**Mus musculus Gbf1 (Golgi-specific brefeldin A-resistance guanine nucleotide exchange factor 1) [Q6DFZ1]**

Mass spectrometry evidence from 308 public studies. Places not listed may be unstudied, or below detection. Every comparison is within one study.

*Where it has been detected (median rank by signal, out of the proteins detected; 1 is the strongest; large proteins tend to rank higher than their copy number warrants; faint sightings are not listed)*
* pancreas | rank 190 of 2700 (3 studies, 120 to 500)
* blood myeloid cells | rank 360 of 6000 (1 study)
* B16 cells | rank 370 of 5600 (1 study)
* bone marrow inflammatory monocytes | rank 460 of 6700 (1 study)
* MH22a cells | rank 450 of 6300 (1 study)
* lacrimal gland | rank 270 of 1500 (1 study)
* spinal cord neural stem cells | rank 620 of 5400 (1 study)
* cortical astrocytes | rank 700 of 6500 (1 study)
* NSC-34 cells | rank 720 of 6300 (1 study)
* lung fibroblasts | rank 770 of 7100 (1 study)
* pancreatic islets | rank 770 of 5700 (4 studies, 530 to 1300)
* ML-1 cells | rank 860 of 7000 (1 study)
* Ba/F3 cells | rank 740 of 4900 (3 studies, 680 to 900)
* gonadal white adipocytes | rank 1000 of 7600 (1 study)
* skin fibroblasts | rank 880 of 5400 (1 study)
* Th17 cells | rank 960 of 6000 (1 study)
* B cells | rank 1000 of 6800 (2 studies, 320 to 1800)
* NIH-3T3 cells | rank 1100 of 6800 (3 studies, 980 to 2400)
* fibroblasts | rank 1100 of 6400 (2 studies, 800 to 1400)
* Hoxb8 progenitor cells | rank 950 of 4800 (1 study)
* Paneth cells (Mus musculus with Salmonella enterica) | rank 930 of 4600 (1 study)
* proximal colon | rank 1100 of 5900 (1 study)
* ileum | rank 1100 of 6100 (1 study)
* LLC cells | rank 1000 of 5500 (1 study)
* Paneth cells | rank 960 of 4600 (1 study)
* Hoxb8-derived neutrophils | rank 900 of 3900 (1 study)
* N9 microglia | rank 1200 of 6300 (1 study)
* distal colon | rank 1200 of 6000 (1 study)
* bEnd.3 cells | rank 1100 of 5600 (1 study)
* AML cells | rank 1200 of 5600 (1 study)
* activated B cells | rank 1500 of 7800 (2 studies, 1300 to 1700)
* MIN6 cells | rank 1300 of 5600 (2 studies, 500 to 2100)
* testis | rank 1300 of 5900 (7 studies, 55 to 1800)
* somites | rank 1600 of 7500 (1 study)
* anterior presomitic mesoderm | rank 1600 of 7500 (1 study)
* forebrain | rank 1600 of 7600 (1 study)
* glomeruli | rank 1800 of 9700 (1 study)
* lymph node T cells | rank 1600 of 7000 (1 study)
* spleen B cells | rank 1500 of 5900 (2 studies)
* Th2 cells | rank 1700 of 7200 (2 studies, 1500 to 2000)
* posterior presomitic mesoderm | rank 1800 of 7400 (1 study)
* podocytes | rank 1600 of 5500 (2 studies, 1300 to 1800)
* liver endothelial cells | rank 1400 of 4100 (1 study)
* LM3 cells | rank 1600 of 5800 (1 study)
* TtT/GF cells | rank 980 of 2000 (1 study)
* heart left ventricle | rank 1600 of 5100 (2 studies)
* T cells | rank 1800 of 6100 (3 studies, 1600 to 2800)
* C2C12 cells | rank 1800 of 6100 (2 studies, 1700 to 1900)
* bone marrow neutrophils | rank 1500 of 4200 (1 study)
* colon | rank 1600 of 4800 (5 studies, 1300 to 3000)
* hepatocytes | rank 2000 of 7100 (2 studies, 1000 to 3000)
* T-cell blasts | rank 1500 of 4100 (1 study)
* primary neurons | rank 2300 of 9200 (1 study)
* brown adipose tissue | rank 1600 of 4700 (3 studies, 790 to 3200)
* cancer-associated fibroblasts | rank 1800 of 5500 (1 study)
* lens fiber cells | rank 1200 of 2300 (1 study)
* cytotoxic T cells | rank 2000 of 6600 (5 studies, 1500 to 2300)
* embryo | rank 1900 of 5700 (1 study)
* embryonic fibroblasts | rank 2000 of 6400 (13 studies, middle half 1500 to 2100)
* liver sinusoidal endothelial cells | rank 2000 of 6500 (1 study)
* KPK cells | rank 1500 of 3700 (1 study)
* skeletal muscle | rank 1900 of 5600 (2 studies, 780 to 3000)
* quadriceps muscle | rank 1600 of 4200 (2 studies, 1400 to 1900)
* right atrium | rank 1900 of 5500 (1 study)
* blood progenitor cells | rank 2300 of 8300 (1 study)
* thalamus | rank 2400 of 8800 (1 study)
* left atrium | rank 1900 of 5500 (1 study)
* reticulocytes | rank 1300 of 2500 (1 study)
* head | rank 2000 of 5800 (1 study)
* mIMCD-3 cells | rank 1800 of 4700 (1 study)
* spinal cord macrophages | rank 2400 of 8400 (1 study)
* primary myoblasts | rank 1900 of 5000 (2 studies, 1300 to 2500)
* preosteoclasts | rank 2000 of 5600 (1 study)
* spinal cord stem cell cultures | rank 1900 of 4900 (1 study)
* spleen | rank 2300 of 7000 (6 studies, 460 to 3800)
* liver | rank 2100 of 5600 (38 studies, middle half 1400 to 2600)
* gastruloids | rank 2000 of 5000 (1 study)
* bone marrow-derived macrophages | rank 2200 of 6100 (5 studies, 740 to 3700)
* lung adenocarcinoma cells | rank 2100 of 5500 (1 study)
* intestinal epithelial cells | rank 2500 of 7300 (1 study)
* lineage-negative bone marrow cells | rank 1800 of 4000 (1 study)
* neocortex | rank 2100 of 5100 (1 study)
* small intestine | rank 2300 of 6000 (2 studies, 2200 to 2300)
* adipose tissue | rank 2400 of 6500 (1 study)
* astrocytes | rank 2300 of 6200 (1 study)
* NCU10K cells | rank 1800 of 3600 (1 study)
* sperm | rank 2000 of 4600 (2 studies, 1100 to 3000)
* pancreatic cancer cells | rank 2600 of 7100 (1 study)
* small intestine epithelium | rank 2100 of 4900 (1 study)
* neural stem cells | rank 1800 of 3400 (1 study)
* stomach | rank 2700 of 7700 (3 studies, 2300 to 3200)
* glomerulus | rank 2000 of 4200 (1 study)
* hippocampal neurons | rank 2700 of 7300 (2 studies, 2300 to 3000)
* CD4+ T cells | rank 2700 of 7100 (5 studies, 1800 to 4000)
* retina | rank 2200 of 4600 (4 studies, 580 to 4100)
* prefrontal cortex | rank 2500 of 6200 (3 studies, 2400 to 2600)
* RAW264.7 cells | rank 1500 of 2300 (4 studies, 480 to 3200)
* hepatoma cells | rank 3000 of 8600 (1 study)
* midbrain | rank 2300 of 5100 (1 study)
* lung neutrophils | rank 2100 of 4200 (1 study)
* tail tendon | rank 1600 of 2300 (1 study)
* kidney | rank 2700 of 6600 (9 studies, middle half 1700 to 3300)
* brain endothelial cells | rank 2400 of 5500 (3 studies, 2200 to 2600)
* intestine | rank 2900 of 7600 (3 studies, 1800 to 3000)
* cortico-hippocampal neurons | rank 2100 of 4000 (1 study)
* glomerular endothelial cells | rank 2100 of 4000 (1 study)
* KP-1 cells | rank 2000 of 3600 (1 study)
* heart | rank 2300 of 4800 (9 studies, middle half 1700 to 2900)
* kidney glomerulus | rank 3100 of 8800 (1 study)
* peritoneal exudate cells | rank 2300 of 4700 (1 study)
* cortical cultures | rank 2200 of 4200 (1 study)
* embryonic stem cells | rank 2400 of 5000 (13 studies, middle half 2200 to 2600)
* subcutaneous adipose tissue | rank 3100 of 8700 (1 study)
* visceral adipose tissue | rank 3100 of 8700 (1 study)
* AML12 cells | rank 2100 of 3900 (2 studies, 1800 to 2400)
* cortical neurons | rank 2700 of 6500 (4 studies, 1000 to 3400)
* naive CD8+ T cells | rank 2300 of 4700 (2 studies, 2300 to 2400)
* right ventricle | rank 2400 of 5100 (1 study)
* spermatogonia | rank 2300 of 4600 (1 study)
* left ventricle | rank 2400 of 4900 (1 study)
* kidney medullary cells | rank 2300 of 4200 (1 study)
* pancreatic epithelial cells | rank 2600 of 5400 (1 study)
* IMG microglial cells | rank 3100 of 7700 (2 studies, 3000 to 3100)
* cortical cultures (Mus musculus with Human alphaherpesvirus 1) | rank 2200 of 4100 (1 study)
* olfactory bulb | rank 2600 of 5200 (2 studies, 1400 to 3700)
* lung | rank 2900 of 6600 (10 studies, middle half 2500 to 3400)
* large intestine | rank 3000 of 7300 (1 study)
* microglia | rank 2800 of 6300 (5 studies, 1800 to 3000)
* peritoneal mast cells | rank 2500 of 4700 (1 study)
* thymus | rank 3300 of 8000 (1 study)
* bone marrow | rank 3200 of 7600 (2 studies, 2800 to 3600)
* kidney tubules | rank 2900 of 6100 (2 studies, 2600 to 3300)
* BV-2 cells | rank 3200 of 7100 (2 studies, 2600 to 3700)
* cortex | rank 3100 of 6700 (1 study)
* embryonic cerebral cortex | rank 3000 of 6200 (2 studies, 2800 to 3100)
* striatum | rank 3200 of 7200 (4 studies, 1600 to 4700)
* forearm bone | rank 3100 of 6400 (1 study)
* bone marrow monocytes | rank 2400 of 4100 (1 study)
* femur | rank 3000 of 6200 (1 study)
* CD8+ T cells | rank 3200 of 6800 (8 studies, middle half 2200 to 3300)
* iKras PDAC cells | rank 2800 of 5100 (1 study)
* hippocampus | rank 3200 of 6700 (11 studies, middle half 2200 to 3600)
* ovary | rank 3400 of 7900 (1 study)
* calvaria | rank 2600 of 4600 (1 study)
* thoracic aorta | rank 3500 of 7900 (1 study)
* muscle | rank 2300 of 3500 (1 study)
* immortalized bone marrow-derived macrophages | rank 2700 of 4800 (2 studies)
* soleus muscle | rank 2900 of 5100 (2 studies, 2500 to 3300)
* GT1-7 cells | rank 2600 of 4200 (1 study)
* brain | rank 3200 of 6300 (16 studies, middle half 2800 to 3500)
* mast cells | rank 3400 of 6600 (1 study)
* full-grown oocytes | rank 2700 of 4200 (1 study)
* pelvis | rank 3300 of 6100 (1 study)
* nucleus accumbens | rank 3100 of 5400 (1 study)
* splenic red pulp macrophages | rank 3400 of 6400 (1 study)
* marginal zone B cells | rank 3000 of 4900 (1 study)
* splenic marginal zone B cells | rank 3000 of 4900 (1 study)
* gonadal adipose tissue | rank 3500 of 6400 (1 study)
* mini-oocytes | rank 3400 of 6000 (1 study)
* cultured microglia | rank 3700 of 7000 (1 study)
* peritoneal macrophages | rank 3800 of 6800 (1 study)
* Hepa 1-6 cells | rank 4000 of 7800 (1 study)
* liver-recruited macrophages | rank 3100 of 4600 (1 study)
* hematopoietic progenitor cells | rank 3800 of 6600 (1 study)
* hypothalamus | rank 3800 of 6600 (2 studies, 3500 to 4100)
* cerebral cortex | rank 4000 of 7000 (5 studies, 1700 to 4900)
* subcutaneous white adipose tissue | rank 3700 of 6100 (1 study)
* cardiomyocytes | rank 3700 of 5500 (1 study)
* cerebellum | rank 4100 of 6700 (2 studies, 3900 to 4400)
* pluripotent stem cells | rank 4700 of 7000 (1 study)

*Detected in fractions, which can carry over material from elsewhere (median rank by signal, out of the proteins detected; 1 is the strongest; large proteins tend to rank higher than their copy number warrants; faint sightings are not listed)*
* T-cell blasts, exosomes | rank 120 of 3100 (1 study)
* primary myoblasts, cytoplasm | rank 200 of 3800 (1 study)
* pancreas, peptide fraction (molecular weight cut-off filtrate) | rank 140 of 510 (1 study)
* T-cell blasts, T-cell immunological synaptosomes | rank 590 of 3300 (1 study)
* gonadal white adipocytes, culture medium | rank 890 of 6900 (1 study)
* liver, membranes | rank 660 of 3500 (1 study)
* bone marrow, cytoplasm | rank 1200 of 7300 (1 study)
* small intestinal epithelial cells, membranes | rank 1100 of 6400 (1 study)
* embryonic fibroblasts, membranes | rank 890 of 3700 (1 study)
* cerebral cortex, cytosol | rank 1600 of 8200 (1 study)
* hippocampus, cytosol | rank 1600 of 7800 (1 study)
* pancreas, soluble fraction | rank 1200 of 4000 (1 study)
* liver, cytoplasm | rank 1600 of 6600 (1 study)
* C2C12 cells, cytoplasm | rank 1700 of 6900 (1 study)
* cerebral cortex, synaptoneurosomes | rank 2400 of 8600 (1 study)
* bone marrow, membranes | rank 2700 of 8900 (1 study)

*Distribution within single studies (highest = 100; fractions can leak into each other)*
* liver 100, kidney 57, brain 50
* microglia 100, BV-2 cells 55, cultured microglia 42
* small intestine 100, liver 100, stomach 90, bone marrow 77, down to heart 37
* fractions of 4T1 cells: blebbisomes 100, large extracellular vesicles 92, small extracellular vesicles 39, 2800 g pellet 35, down to motile vesicles 11

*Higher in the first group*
* LPS + IL-4 stimulation vs naive, in primary B cells from mouse lymph nodes, activated in culture: 1.6-fold (n=3)
* TLR9 ligand added vs none, in wild-type B cells stimulated with anti-IgM and anti-CD40, in splenic CD23+ B cells from mice, purified and stimulated in vitro: 1.4-fold (n=4)
* TLR9 ligand added vs none, in Rock1 knockout B cells stimulated with anti-IgM and anti-CD40, in splenic CD23+ B cells from mice, purified and stimulated in vitro: 1.4-fold (n=4)
* Beng50 vs untreated, wild-type cells, in cultured mouse cells with wild-type ZNG1: 3-fold (n=4)
* ZNG1 mutant vs wild type, both with Beng50, in cultured mouse cells with mutant ZNG1 vs cultured mouse cells with wild-type ZNG1: 1.9-fold (n=4)

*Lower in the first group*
* LPS (24 h) vs untreated, wild type, in bone marrow-derived macrophages from mice: 2.3-fold (n=3)
* LPS (48 h) vs untreated, wild type, in bone marrow-derived macrophages from mice: 2.6-fold (n=3)
* day 3 vs day 0 of reprogramming, CYLD-deficient, in mouse embryonic fibroblasts and early iPSC colonies during reprogramming with Yamanaka factors: 1.5-fold (n=3)

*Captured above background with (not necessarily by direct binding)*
* gamma1-COP-ultraID pull-down vs Ago2-ultraID pull-down, mock-treated, in streptavidin pull-downs from mouse P19 cells expressing gamma1-COP-ultraID vs streptavidin pull-downs from mouse P19 cells expressing ultraID-Ago2: quantified only in gamma1-COP mock (n=3)
* Anxa1-Cre APEX2 pull-down vs Cre-negative control, Lrrk2 G2019S vehicle, in streptavidin pull-downs of APEX2-biotinylated proteins from the substantia nigra pars compacta of adult mice with Anxa1-Cre-targeted dopamine neurons: 8.2-fold (n=3)

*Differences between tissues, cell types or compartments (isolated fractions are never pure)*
* MoVes vs large EVs, in extracellular vesicles from mouse 4T1 breast cancer cells: 9.3-fold lower (n=3)
* brain capillary fraction vs whole brain lysate, in Mus musculus: 2.1-fold higher (n=4)
* isolated brain endothelial cells vs full brain tissue, in Mus musculus: 1.7-fold higher (n=4)
* kidney vs brain, in Mus musculus: 1.3-fold higher (n=2)
* left atrium vs left ventricle, in heart tissue of mice: 1.7-fold higher (n=3)
* liver vs brain, in Mus musculus: 2-fold higher (n=2)
* liver vs brain, in Mus musculus: 1.7-fold higher (n=2)
* mesangial cells vs endothelial cells, in Mus musculus: 1.5-fold lower (n=5)
* right atrium vs right ventricle, in heart tissue of mice: 1.8-fold higher (n=3)
* TIS vs parental cell lysate, in Mus musculus T-cell blasts: 6.6-fold higher (n=3)
* exosomes vs parental cell lysate, in Mus musculus T-cell blasts: 74-fold higher (n=3)
* TIS vs parental cell lysate, in Mus musculus T-cell blasts: 13-fold higher (n=3)
* exosomes vs parental cell lysate, in Mus musculus T-cell blasts: 15-fold higher (n=3)

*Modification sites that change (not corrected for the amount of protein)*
* S1298 phosphorylation (Q6DFZ1): dexamethasone vs untreated, both unstimulated, in mouse 3T3-L1 adipocytes differentiated in culture: 1.8-fold lower (n=4)
* S1300 phosphorylation (Q6DFZ1): dexamethasone vs untreated, both insulin-stimulated, in mouse 3T3-L1 adipocytes differentiated in culture: 5.8-fold lower (n=4)
* S1311 phosphorylation (Q6DFZ1): Ybx1 shRNA knockdown vs non-targeting shRNA, in mouse Ba/F3 pro-B cells expressing JAK2 V617F: 1.6-fold higher (n=4)
* S1318 phosphorylation (Q6DFZ1): dexamethasone vs untreated, both unstimulated, in mouse 3T3-L1 adipocytes differentiated in culture: 1.6-fold lower (n=4)
* S1318 phosphorylation (Q6DFZ1): MEK inhibitor vs DMSO, in mouse Ba/F3 pro-B cells expressing JAK2 V617F: 2.1-fold higher (n=4)
* S1477 phosphorylation (Q6DFZ1): Ybx1 shRNA knockdown vs non-targeting shRNA, in mouse Ba/F3 pro-B cells expressing JAK2 V617F: quantified only in shNT control (n=4)
* S1782 phosphorylation (Q6DFZ1): ruxolitinib and EPO vs EPO alone, wild-type JAK2, in mouse Ba/F3 pro-B cells expressing JAK2: 1.7-fold lower (n=4)
* S1783 phosphorylation (Q6DFZ1): TNF vs untreated, both insulin-stimulated, in mouse 3T3-L1 adipocytes differentiated in culture: 4.3-fold lower (n=4)
* S1786 phosphorylation (Q6DFZ1): 32 °C vs 37 °C, both in 350 mOsm/l medium, in quiescent primary lung fibroblasts from mice, grown to confluence in culture: 1.5-fold lower (n=2)
* S1790 phosphorylation (Q6DFZ1): insulin stimulation vs no insulin, both untreated, in 3T3-L1 adipocytes differentiated in culture from fibroblasts: 6.3-fold higher (n=4)
* S1790 phosphorylation (Q6DFZ1): JAK2 V617F vs wild-type JAK2, both untreated, in mouse Ba/F3 pro-B cells expressing JAK2: 2.8-fold lower (n=4)
* S1790 phosphorylation (Q6DFZ1): Ybx1 shRNA knockdown vs non-targeting shRNA, in mouse Ba/F3 pro-B cells expressing JAK2 V617F: 1.8-fold higher (n=4)
* S1791 phosphorylation (Q6DFZ1): JAK2 V617F vs wild-type JAK2, both untreated, in mouse Ba/F3 pro-B cells expressing JAK2: 1.9-fold higher (n=4)
* S1791 phosphorylation (Q6DFZ1): 32 °C vs 37 °C, both in 350 mOsm/l medium, in quiescent primary lung fibroblasts from mice, grown to confluence in culture: 1.4-fold lower (n=2)
* S233 phosphorylation (Q6DFZ1): HBSS starvation (1 h) vs fed DMEM, in ULK1-re-expressing cells, in ULK1/ULK2 double knockout mouse embryonic fibroblasts: 2.2-fold higher (n=5)
* S314 phosphorylation (Q6DFZ1): BCNU and auranofin (2 h) vs untreated, both stimulated with insulin, in 3T3-L1 adipocytes differentiated in culture from fibroblasts: 1.7-fold higher (n=4)
* S314 phosphorylation (Q6DFZ1): insulin stimulation vs no insulin, both untreated, in 3T3-L1 adipocytes differentiated in culture from fibroblasts: 2.4-fold higher (n=4)
* S314 phosphorylation (Q6DFZ1): insulin (100 nM, 10 min) vs no insulin, in control cells, in mouse 3T3-L1 adipocytes differentiated in culture: 2.1-fold higher (n=6)
* S314 phosphorylation (Q6DFZ1): TNF vs untreated, both insulin-stimulated, in mouse 3T3-L1 adipocytes differentiated in culture: 1.8-fold lower (n=4)
* S314 phosphorylation (Q6DFZ1): pilocarpine-induced status epilepticus vs mock treatment, both 4 h after, diazepam given to both, in hippocampus of adult male C57BL/6N mice: 2-fold higher (n=4)
* S347 phosphorylation (Q6DFZ1): HBSS starvation (1 h) vs fed DMEM, in ULK1-re-expressing cells, in ULK1/ULK2 double knockout mouse embryonic fibroblasts: 1.6-fold higher (n=5)
* S349 phosphorylation (Q6DFZ1): HBSS starvation (1 h) vs fed DMEM, in ULK1-re-expressing cells, in ULK1/ULK2 double knockout mouse embryonic fibroblasts: 1.6-fold higher (n=5)
* T320 phosphorylation (Q6DFZ1): HBSS starvation (1 h) vs fed DMEM, in ULK1-re-expressing cells, in ULK1/ULK2 double knockout mouse embryonic fibroblasts: 1.7-fold higher (n=5)
* T320 phosphorylation (Q6DFZ1): human ULK1 re-expression vs vector control, both starved in HBSS, in ULK1/ULK2 double knockout mouse embryonic fibroblasts: 2.9-fold higher (n=5)